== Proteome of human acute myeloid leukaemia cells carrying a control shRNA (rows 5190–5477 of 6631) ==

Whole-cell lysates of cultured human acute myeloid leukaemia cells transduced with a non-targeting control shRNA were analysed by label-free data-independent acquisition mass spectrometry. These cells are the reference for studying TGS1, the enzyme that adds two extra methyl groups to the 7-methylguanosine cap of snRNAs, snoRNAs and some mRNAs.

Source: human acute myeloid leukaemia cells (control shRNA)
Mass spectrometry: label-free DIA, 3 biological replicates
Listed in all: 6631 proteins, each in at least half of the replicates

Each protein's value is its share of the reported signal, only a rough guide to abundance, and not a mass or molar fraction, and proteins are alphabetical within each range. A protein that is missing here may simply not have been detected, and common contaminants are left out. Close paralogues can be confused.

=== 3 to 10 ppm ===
Tyrosine-protein kinase ABL2 (ABL2); Acyl-CoA dehydrogenase family member 10 (ACAD10); Disintegrin and metalloproteinase domain-containing protein 15 (ADAM15); Disintegrin and metalloproteinase domain-containing protein 17 (ADAM17); Adhesion G protein-coupled receptor A2 (ADGRA2); Aftiphilin (AFTPH); Akirin-2 (AKIRIN2); Dol-P-Man:Man(5)GlcNAc(2)-PP-Dol alpha-1,3-mannosyltransferase (ALG3); Alpha-1,2-mannosyltransferase ALG9 (ALG9); Nuclear protein AMMECR1 (AMMECR1); AMP deaminase 3 (AMPD3).
Anaphase-promoting complex subunit 2 (ANAPC2); Ankyrin repeat domain-containing protein 13A (ANKRD13A); Ankyrin repeat domain-containing protein 27 (ANKRD27); Anoctamin-10 (ANO10); Rho GTPase-activating protein 19 (ARHGAP19); Rho guanine nucleotide exchange factor 40 (ARHGEF40); ADP-ribosylation factor-like protein 2-binding protein (ARL2BP); ADP-ribosylation factor-like protein 6 (ARL6); Cysteine protease ATG4B (ATG4B); Polyamine-transporting ATPase 13A3 (ATP13A3); Probable phospholipid-transporting ATPase IIB (ATP9B).
Attractin (ATRN); Transcriptional regulator ATRX (ATRX); Beta-1,3-galactosyltransferase 6 (B3GALT6); Beta-1,4-galactosyltransferase 3 (B4GALT3); Beta-1,4-glucuronyltransferase 1 (B4GAT1); Bromodomain adjacent to zinc finger domain protein 1A (BAZ1A); BMP-2-inducible protein kinase (BMP2K); Protein Njmu-R1 (C17orf75); Uncharacterized protein C6orf47 (C6orf47); Guanine nucleotide exchange factor C9orf72 (C9orf72); Calcium/calmodulin-dependent protein kinase kinase 2 (CAMKK2).
Calpain-15 (CAPN15); Caspase recruitment domain-containing protein 6 (CARD6); E3 SUMO-protein ligase CBX4 (CBX4); Coiled-coil domain-containing protein 127 (CCDC127); Coiled-coil domain-containing protein 174 (CCDC174); Coiled-coil domain-containing protein 91 (CCDC91); Cyclin-Y-like protein 1 (CCNYL1/CCNY); Monocyte differentiation antigen CD14 (CD14); Centromere protein V (CENPV); Centrosomal protein of 131 kDa (CEP131); Centrosomal protein of 76 kDa (CEP76).
Centrosomal protein of 85 kDa (CEP85); Centrosomal protein of 85 kDa-like (CEP85L); Centrosomal protein of 97 kDa (CEP97); Cocaine esterase (CES2); Chromodomain-helicase-DNA-binding protein 2 (CHD2); Metal transporter CNNM3 (CNNM3); CCR4-NOT transcription complex subunit 11 (CNOT11); Cytochrome c oxidase assembly factor 1 homolog (COA1); Conserved oligomeric Golgi complex subunit 6 (COG6); Cytochrome c oxidase assembly protein COX18, mitochondrial (COX18); Ceramide-1-phosphate transfer protein (CPTP).
Cysteine-rich PDZ-binding protein (CRIPT); Cysteine-rich secretory protein LCCL domain-containing 2 (CRISPLD2); Di-N-acetylchitobiase (CTBS); CTD nuclear envelope phosphatase 1 (CTDNEP1); Plasma membrane ascorbate-dependent reductase CYBRD1 (CYBRD1); Cytochrome P450 2C19 (CYP2C19); DALR anticodon-binding domain-containing protein 3 (DALRD3); DDB1- and CUL4-associated factor 10 (DCAF10); Dephospho-CoA kinase domain-containing protein (DCAKD); mRNA-decapping enzyme 1B (DCP1B); Derlin-2 (DERL2).
DnaJ homolog subfamily A member 4 (DNAJA4); DNL-type zinc finger protein (DNLZ); Dipeptidyl peptidase 4 (DPP4); Dystrobrevin alpha (DTNA); Dymeclin (DYM); ELL-associated factor 2 (EAF2); ER membrane protein complex subunit 3 (EMC3); Endonuclease G, mitochondrial (ENDOG); Ephrin type-B receptor 3 (EPHB3); DNA excision repair protein ERCC-1 (ERCC1); Protein NOXP20 (FAM114A1).
Protein FAM117A (FAM117A); Protein FAM118A (FAM118A); Protein FAM234A (FAM234A); Protein FAM53C (FAM53C); Protein FAM98C (FAM98C); FAST kinase domain-containing protein 3, mitochondrial (FASTKD3); F-box/LRR-repeat protein 18 (FBXL18); F-box/LRR-repeat protein 20 (FBXL20); Peptidyl-prolyl cis-trans isomerase FKBP7 (FKBP7); Folylpolyglutamate synthase, mitochondrial (FPGS); Alpha-(1,6)-fucosyltransferase (FUT8).
Frataxin, mitochondrial (FXN); Gamma-aminobutyric acid receptor-associated protein-like 1 (GABARAPL1); Gem-associated protein 7 (GEMIN7); Ribosome-releasing factor 2, mitochondrial (GFM2); Vitamin K-dependent gamma-carboxylase (GGCX); Guanine nucleotide-binding protein G(I)/G(S)/G(O) subunit gamma-7 (GNG7); G-protein-signaling modulator 1 (GPSM1); General transcription factor 3C polypeptide 2 (GTF3C2); E3 ubiquitin-protein ligase HACE1 (HACE1); HAUS augmin-like complex subunit 3 (HAUS3); HEAT repeat-containing protein 5B (HEATR5B).
DNA helicase B (HELB); Protein HEXIM2 (HEXIM2); BLOC-2 complex member HPS3 (HPS3); BLOC-3 complex member HPS4 (HPS4); Intercellular adhesion molecule 1 (ICAM1); Protein-S-isoprenylcysteine O-methyltransferase (ICMT); Inhibitor of nuclear factor kappa-B kinase subunit epsilon (IKBKE); Inositol polyphosphate-5-phosphatase A (INPP5A); Integrator complex subunit 4 (INTS4); Importin-13 (IPO13); Ras GTPase-activating-like protein IQGAP2 (IQGAP2).
Interleukin-1 receptor-associated kinase 1 (IRAK1); 2-oxoglutarate and iron-dependent oxygenase JMJD4 (JMJD4); Protein KHNYN (KHNYN); Kinesin-like protein KIF14 (KIF14); Kinesin-like protein KIF1B (KIF1B); Kinesin-like protein KIF22 (KIF22); Kinesin-like protein KIF23 (KIF23); Kinesin-like protein KIF3A (KIF3A); Kelch-like protein 42 (KLHL42); Histone-lysine N-methyltransferase 2C (KMT2C); Linker for activation of T-cells family member 1 (LAT).
Serine/threonine-protein kinase LATS1 (LATS1); tRNA wybutosine-synthesizing protein 4 (LCMT2); LIM domain-containing protein 2 (LIMD2); Protein lin-9 homolog (LIN9); Lethal(2) giant larvae protein homolog 1 (LLGL1); Lon protease homolog 2, peroxisomal (LONP2); Leucine-rich repeat and calponin homology domain-containing protein 1 (LRCH1); Prolow-density lipoprotein receptor-related protein 1 (LRP1); Leucine-rich repeat-containing protein 58 (LRRC58); Leucine-rich repeat and WD repeat-containing protein 1 (LRWD1); Dual specificity mitogen-activated protein kinase kinase 7 (MAP2K7).
Mitogen-activated protein kinase kinase kinase 1 (MAP3K1); Mitogen-activated protein kinase kinase kinase 3 (MAP3K3); Microtubule-associated serine/threonine-protein kinase 3 (MAST3); Megakaryocyte-associated tyrosine-protein kinase (MATK); Methylmalonyl-CoA epimerase, mitochondrial (MCEE); Induced myeloid leukemia cell differentiation protein Mcl-1 (MCL1); Germinal-center associated nuclear protein (MCM3AP); MAPK regulated corepressor interacting protein 2 (MCRIP2); Mediator of RNA polymerase II transcription subunit 16 (MED16); Mediator of RNA polymerase II transcription subunit 23 (MED23); Methionine aminopeptidase 1D, mitochondrial (METAP1D).
MICAL-like protein 2 (MICALL2); MIT domain-containing protein 1 (MITD1); MORC family CW-type zinc finger protein 3 (MORC3); DNA-3-methyladenine glycosylase (MPG); M-phase phosphoprotein 8 (MPHOSPH8); Myelin protein zero-like protein 1 (MPZL1); MRG/MORF4L-binding protein (MRGBP); Methionyl-tRNA formyltransferase, mitochondrial (MTFMT); Mitochondrial ribosome-associated GTPase 2 (MTG2); Phosphatidylinositol-3,5-bisphosphate 3-phosphatase MTMR8 (MTMR8); Myosin-10 (MYH10).
NEDD4-binding protein 2 (N4BP2); Condensin-2 complex subunit H2 (NCAPH2); Nuclear receptor coactivator 2 (NCOA2); NADPH-dependent diflavin oxidoreductase 1 (NDOR1); NADH dehydrogenase (ubiquinone) complex I, assembly factor 6 (NDUFAF6); Nitric oxide-associated protein 1 (NOA1); Neurogenic locus notch homolog protein 1 (NOTCH1); Non-structural maintenance of chromosomes element 4 homolog A (NSMCE4A); Protein N-terminal asparagine amidohydrolase (NTAN1); 2'-5'-oligoadenylate synthase 1 (OAS1); Optic atrophy 3 protein (OPA3).
Origin recognition complex subunit 4 (ORC4); Oxysterol-binding protein-related protein 11 (OSBPL11); Partitioning defective 3 homolog (PARD3); PAX-interacting protein 1 (PAXIP1); Phenazine biosynthesis-like domain-containing protein (PBLD); Programmed cell death protein 2-like (PDCD2L); Peroxisomal membrane protein PEX16 (PEX16); Peroxisomal ATPase PEX6 (PEX6); Phosphoglycerate kinase 2 (PGK2); CDP-diacylglycerol--glycerol-3-phosphate 3-phosphatidyltransferase, mitochondrial (PGS1); Type 1 phosphatidylinositol 4,5-bisphosphate 4-phosphatase (PIP4P1).
Plakophilin-4 (PKP4); Plasminogen receptor (KT) (PLGRKT); Patatin-like phospholipase domain-containing protein 6 (PNPLA6); DNA polymerase epsilon catalytic subunit A (POLE); Liprin-beta-2 (PPFIBP2); Inositol hexakisphosphate and diphosphoinositol-pentakisphosphate kinase 1 (PPIP5K1); Lysosomal thioesterase PPT2 (PPT2); Vitamin K-dependent protein S (PROS1); Protein prenyltransferase alpha subunit repeat-containing protein 1 (PTAR1); Prostaglandin F2 receptor negative regulator (PTGFRN); Focal adhesion kinase 1 (PTK2).
Peptidyl-tRNA hydrolase (PTRH1); Peroxisomal membrane protein 2 (PXMP2); Ras-related protein Rab-31 (RAB31); Guanine nucleotide exchange factor for Rab-3A (RAB3IL1); Ras-related protein Rap-2a (RAP2A); Ras-related protein Rap-2b (RAP2B); Ras-related protein Rap-2c (RAP2C); Ras association domain-containing protein 1 (RASSF1); Roquin-1 (RC3H1); Arginine-glutamic acid dipeptide repeats protein (RERE); All-trans-retinol 13,14-reductase (RETSAT).
Riboflavin kinase (RFK); RAD50-interacting protein 1 (RINT1); E3 ubiquitin-protein ligase RNF14 (RNF14); E3 ubiquitin-protein ligase RNF181 (RNF181); RNA-binding region-containing protein 3 (RNPC3); Protein rogdi homolog (ROGDI); RNA polymerase II-associated protein 1 (RPAP1); Sacsin (SACS); Spindle assembly abnormal protein 6 homolog (SASS6); Sex comb on midleg-like protein 2 (SCML2); Sodium channel modifier 1 (SCNM1).
P-selectin glycoprotein ligand 1 (SELPLG); Sentrin-specific protease 1 (SENP1); Histone-lysine N-methyltransferase SETMAR (SETMAR); SH2B adapter protein 2 (SH2B2); SH3KBP1-binding protein 1 (SHKBP1); Protein Shroom1 (SHROOM1); SID1 transmembrane family member 2 (SIDT2); Sialoadhesin (SIGLEC1); Solute carrier family 12 member 4 (SLC12A4); Solute carrier family 12 member 6 (SLC12A6/SLC12A4); Peroxisomal membrane protein PMP34 (SLC25A17).
Solute carrier family 25 member 36 (SLC25A36); Glucose-6-phosphate exchanger SLC37A2 (SLC37A2); Schlafen family member 11 (SLFN11); SWI/SNF-related matrix-associated actin-dependent regulator of chromatin subfamily A containing DEAD/H box 1 (SMARCAD1); Guanine nucleotide exchange protein SMCR8 (SMCR8); Nonsense-mediated mRNA decay factor SMG7 (SMG7); N-lysine methyltransferase SMYD2 (SMYD2); Sorting nexin-8 (SNX8); Vinexin (SORBS3); Ankyrin repeat domain-containing protein SOWAHC (SOWAHC); Spermatogenesis-associated serine-rich protein 2 (SPATS2).
Protein Spindly (SPDL1); Protein spire homolog 1 (SPIRE1); Stanniocalcin-1 (STC1); Synaptojanin-2-binding protein (SYNJ2BP); Synergin gamma (SYNRG); TATA box-binding protein-associated factor RNA polymerase I subunit B (TAF1B); Transcription initiation factor TFIID subunit 2 (TAF2); Transcription initiation factor TFIID subunit 6 (TAF6); Transcription initiation factor TFIID subunit 9B (TAF9B); TBC1 domain family member 2B (TBC1D2B); TBC1 domain family member 4 (TBC1D4).
TBC domain-containing protein kinase-like protein (TBCK); Testis-expressed protein 2 (TEX2); Transforming growth factor-beta receptor-associated protein 1 (TGFBRAP1); Thrombomodulin (THBD); Mitochondrial import inner membrane translocase subunit Tim17-A (TIMM17A); Transmembrane protein 87B (TMEM87B); Tumor necrosis factor receptor superfamily member 10A (TNFRSF10A); Trinucleotide repeat-containing gene 6B protein (TNRC6B); TOM1-like protein 1 (TOM1L1); Mitochondrial import receptor subunit TOM20 homolog (TOMM20); Two pore channel protein 1 (TPCN1).
Taperin (TPRN); Tripartite motif-containing protein 14 (TRIM14); Transient receptor potential cation channel subfamily M member 2 (TRPM2); TELO2-interacting protein 1 homolog (TTI1); Tubulin--tyrosine ligase (TTL); Titin (TTN); Terminal uridylyltransferase 4 (TUT4); Terminal uridylyltransferase 7 (TUT7); Ceramide glucosyltransferase (UGCG); Serine/threonine-protein kinase ULK3 (ULK3); Ubiquitin carboxyl-terminal hydrolase 28 (USP28).
Protein VCF1 (VCF1); Vacuolar ATPase assembly protein VMA12 (VMA12); Vacuolar protein sorting-associated protein 72 homolog (VPS72); Vacuolar protein sorting-associated protein 8 homolog (VPS8); Serine/threonine-protein kinase VRK3 (VRK3); Actin-binding protein WASF1 (WASF1); WASH complex subunit 2C (WASHC2C); WD repeat-containing protein 37 (WDR37); WD repeat, SAM and U-box domain-containing protein 1 (WDSUB1); Wee1-like protein kinase (WEE1); ATPase WRNIP1 (WRNIP1).
WD repeat and SOCS box-containing protein 1 (WSB1); WW domain-containing oxidoreductase (WWOX); Tyrosine-protein kinase Yes (YES1); Transcriptional repressor protein YY1 (YY1); rRNA N(6)-adenosine-methyltransferase ZCCHC4 (ZCCHC4); Zinc finger C3H1 domain-containing protein (ZFC3H1); Zinc finger FYVE domain-containing protein 16 (ZFYVE16); Zinc finger protein with KRAB and SCAN domains 4 (ZKSCAN4); Zinc finger matrin-type protein 5 (ZMAT5); Zinc finger MYM-type protein 4 (ZMYM4); Zinc finger protein 316 (ZNF316).
Zinc finger protein 593 (ZNF593); Zinc finger protein 780B (ZNF780B).